## BT_2826 – Two-component system sensor histidine kinase/response regulator, hybrid (One component system), Bacteroides thetaiotaomicron

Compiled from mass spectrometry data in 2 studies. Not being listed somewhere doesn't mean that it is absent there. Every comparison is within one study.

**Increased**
egg-white protein vs glucose as sole carbon source, in Bacteroides thetaiotaomicron VPI-5482 cultures in minimal medium: 2.9× (n=3)
mucin vs glucose as sole carbon source, in Bacteroides thetaiotaomicron VPI-5482 cultures in minimal medium: 2.7× (n=3)
soy protein vs glucose as sole carbon source, in Bacteroides thetaiotaomicron VPI-5482 cultures in minimal medium: 2.8× (n=3)

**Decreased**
BT1221 (G6PDH) deletion vs wild type, in whole cells of Bacteroides thetaiotaomicron VPI-5482: 2× (n=6)